S-Allylcysteine

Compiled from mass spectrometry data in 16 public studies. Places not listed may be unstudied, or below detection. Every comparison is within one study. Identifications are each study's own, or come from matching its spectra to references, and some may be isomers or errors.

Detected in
- blood plasma (Homo sapiens) [9 studies]
- edible part (Allium sativum) [1 study]
- fruit (Eriobotrya japonica) [1 study]
- liver (Homo sapiens) [1 study]
- blood serum (Homo sapiens) [1 study]
- blood serum (Homo sapiens with Plasmodium falciparum) [1 study]
- cerebrospinal fluid (Homo sapiens) [1 study]
- cultured cells (Trypanosoma brucei brucei) [1 study]
- small intestine lumen (microbial community with Homo sapiens) [1 study]
- stool (microbial community with Homo sapiens) [1 study]

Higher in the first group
- 4-day vegetarian diet vs habitual omnivorous diet, in blood plasma of healthy omnivorous adult women: 10-fold (n=35)

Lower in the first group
- obesity without neuropathy vs lean controls, in blood plasma of obese adults vs blood plasma of lean adults without neuropathy: 4.3-fold (n=43)
- white-fleshed vs orange-fleshed cultivars, in fruit flesh of loquat cultivars: 4.5-fold (n=7)